**Nfs1 cysteine desulfurase in Mesocricetus auratus**

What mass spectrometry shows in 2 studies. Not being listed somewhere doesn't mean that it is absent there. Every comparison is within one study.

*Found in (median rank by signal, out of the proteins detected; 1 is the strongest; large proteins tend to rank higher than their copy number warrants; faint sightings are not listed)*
  BHK-21 cells — #1400 of 7000 (1 study)
  inferior colliculus — #1300 of 5000 (1 study)

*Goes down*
  4 °C cold exposure vs 37 °C, in hamster BHK-21 fibroblast cells: 1.3× (n=4)